GM3 18:1;O2/24:1

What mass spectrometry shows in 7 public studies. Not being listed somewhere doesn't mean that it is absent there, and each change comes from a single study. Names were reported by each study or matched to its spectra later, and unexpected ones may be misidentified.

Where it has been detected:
blood plasma (Mus musculus): 3 studies
blood plasma (Canis lupus familiaris): 1 study
blood plasma (Homo sapiens): 1 study
HT-1080 cells (Homo sapiens): 1 study
heart (Mus musculus): 1 study
heart ventricle (Mus musculus): 1 study

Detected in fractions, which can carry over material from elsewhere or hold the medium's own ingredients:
kidney cortex, mitochondria (Rattus norvegicus): 1 study

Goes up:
dnPI3K transgene (homozygous) vs non-transgenic, females — atria of approximately 20-week-old female FVB/N mice — 1.5× (n=10)
dnPI3K transgene (heterozygous) vs non-transgenic, females — atria of approximately 20-week-old female FVB/N mice — 1.6× (n=10)
dnPI3K transgene (homozygous) vs non-transgenic, males — atria of approximately 20-week-old male FVB/N mice — 2.4× (n=7)
dnPI3K transgene (heterozygous) vs non-transgenic, males — atria of approximately 20-week-old male FVB/N mice — 2.1× (n=10)
dilated cardiomyopathy vs non-transgenic, both on standard chow — ventricles of 26-week-old male mice — 1.7× (n=7)
dnPI3K transgene (homozygous) vs non-transgenic, females — ventricles of approximately 20-week-old female FVB/N mice — 1.6× (n=11)
dnPI3K transgene (heterozygous) vs non-transgenic, females — ventricles of approximately 20-week-old female FVB/N mice — 1.6× (n=10)
dnPI3K transgene (homozygous) vs non-transgenic, males — ventricles of approximately 20-week-old male FVB/N mice — 1.8× (n=7)
dnPI3K transgene (heterozygous) vs non-transgenic, males — ventricles of approximately 20-week-old male FVB/N mice — 1.7× (n=10)

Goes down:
swim training (4 weeks) vs non-swimming — blood plasma of adult male FVB/N mice — 1.7× (n=6)
alkylglycerol diet vs standard chow, in dilated cardiomyopathy — blood plasma of 26-week-old female mice — 2.6× (n=7)
streptozotocin-induced diabetes (16 weeks) vs non-diabetic vehicle — blood plasma of adult male FVB/NJ mice — 2.4× (n=6)